**ABCG34 ABC transporter G family member 34, Arabidopsis thaliana**

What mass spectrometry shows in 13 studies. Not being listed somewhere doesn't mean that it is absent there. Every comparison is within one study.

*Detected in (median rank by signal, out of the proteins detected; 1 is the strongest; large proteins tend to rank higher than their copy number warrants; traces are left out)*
* root	rank 1200 of 5700 (6 studies, 610 to 1600)
* shoot	rank 1900 of 5300 (2 studies, 1100 to 2700)
* whole plant	rank 5500 of 10000 (1 study)
* seed	rank 5300 of 7800 (1 study)

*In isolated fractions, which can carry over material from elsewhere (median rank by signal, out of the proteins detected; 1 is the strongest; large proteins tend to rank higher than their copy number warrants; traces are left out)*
* root, plasma membrane	rank 130 of 4800 (1 study)
* cultured cells, clathrin-coated vesicles	rank 750 of 3400 (1 study)

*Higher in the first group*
* nitrogen starvation vs control with nitrogen [Arabidopsis thaliana Col-0 plants]: 9.1x (n=4)
* nitrogen starvation vs control with nitrogen, in atg5 knockout [Arabidopsis thaliana plants]: 4x (n=4)
* nitrogen starvation vs control with nitrogen, in atg7 knockout [Arabidopsis thaliana plants]: 6x (n=4)
* nitrogen starvation vs control with nitrogen, in atg8 nine-gene mutant [Arabidopsis thaliana plants]: 11x (n=4)

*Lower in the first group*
* proUBQ10::sfGFP-MfnG (OMY-producing) vs wild type [roots of 14-day-old Arabidopsis thaliana seedlings grown on MS Gelzan plates]: 1.6x (n=3)
* carbon starvation vs control with carbon [Arabidopsis thaliana Col-0 plants]: 2.6x (n=4)
* carbon starvation vs control with carbon, in atg8 nine-gene mutant [Arabidopsis thaliana plants]: quantified only in atg8 control (n=4)

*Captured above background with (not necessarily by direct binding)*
* TurboID-YFP-LTI6b pull-down vs untagged rhm1-1 background [streptavidin pull-downs from biotin-treated rhm1-1 mutant seedlings expressing TurboID-YFP-LTI6b vs streptavidin pull-downs from biotin-treated rhm1-1 mutant seedlings without TurboID construct]: 10x (n=3)

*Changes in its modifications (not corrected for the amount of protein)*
* K297 ubiquitination (K-ε-GG) (Q7PC87): dexamethasone (10 µM, 6 h, VND7 induction) vs mock, in VND7-VP16-GR line [10-day-old Arabidopsis thaliana seedlings]: 1.9x lower (n=4)